**Bordetella pertussis Outer-membrane lipoprotein carrier protein (lolA)**

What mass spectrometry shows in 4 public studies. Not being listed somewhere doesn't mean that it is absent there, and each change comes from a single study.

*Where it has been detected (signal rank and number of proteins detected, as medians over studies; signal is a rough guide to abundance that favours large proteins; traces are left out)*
* cultured cells: #770 of 1500 (3 studies, 520 to 1200)

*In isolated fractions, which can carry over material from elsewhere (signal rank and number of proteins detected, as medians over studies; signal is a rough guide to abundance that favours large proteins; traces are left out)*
* cultured cells, culture medium: #120 of 710 (1 study)

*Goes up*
* hfq deletion vs wild type, both in iron-replete medium — Bordetella pertussis Tohama I cultured in Steiner-Scholte medium — quantified only in hfq mutant iron-replete (n=4)
* iron-depleted vs iron-replete medium, wild type — Bordetella pertussis Tohama I cultured in Steiner-Scholte medium — quantified only in WT iron-depleted (n=4)

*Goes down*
* hfq deletion vs wild type, both in iron-depleted medium — Bordetella pertussis Tohama I cultured in Steiner-Scholte medium — quantified only in WT iron-depleted (n=4)
* iron-depleted vs iron-replete medium, hfq mutant — Bordetella pertussis Tohama I cultured in Steiner-Scholte medium — quantified only in hfq mutant iron-replete (n=4)